# Acidic and lipid metabolites in Fusobacterium nucleatum cultures after 6 h in CHG medium

Fusobacterium nucleatum is an anaerobic oral and gut bacterium associated with intestinal inflammation and colorectal cancer. It was grown anaerobically in CHG medium, which is brain heart infusion supplemented with cellobiose, maltose, fructose, cysteine, vitamin K, hematin, vitamins and trace minerals. Whole cultures, cells and medium together, were extracted after 6 h and measured by C18 LC-MS in negative mode.

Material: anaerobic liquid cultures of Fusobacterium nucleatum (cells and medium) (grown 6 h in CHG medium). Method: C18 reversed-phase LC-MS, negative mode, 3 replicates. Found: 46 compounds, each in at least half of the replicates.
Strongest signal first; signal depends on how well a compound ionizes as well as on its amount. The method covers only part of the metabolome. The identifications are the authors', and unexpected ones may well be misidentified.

Hexose; Ribothymidine; Palmitic acid; Phenyllactic acid; 11-Methyllauric acid; Hydroxypropionic acid; 2-Hydroxyoleic acid; Stearic acid; 3-Oxooctadecanoic acid; Oleic acid; Palmitoylethanolamide; 3-Hydroxyheptadecanoic acid; Eicosanedioic acid; Undecanedioic acid; Myristic acid; Juniperic acid; 3-Hydroxyoctanoic acid; 3-Hydroxydecanoic acid; Salicylic acid; Nonadecanoic acid; 3-Hydroxymyristic acid; Eicosenoic acid; Dodecanedioic acid; Pentadecanoic acid; Hexadecanedioic acid; N-Formylmethionine; Tetradecanedioic acid; Lauric acid; N-Acetylalanine; Margaric acid.
12,13-DiHOME; Sebacic acid; Capric acid; 13-HODE; Arachidic acid; Levulinic acid; Tridecylic acid; 3-Methyladipic acid; 2-Hydroxypalmitic acid; Caprylic acid; 2-Hydroxystearic acid; Cinnamoylglycine; FA 17:1; 2-Hydroxyoctanoic acid; 14-Pentadecenoic acid; Caproic acid.

Many of these likely come from the medium, since the culture is young. Phenyllactic acid is a known product of bacterial phenylalanine metabolism.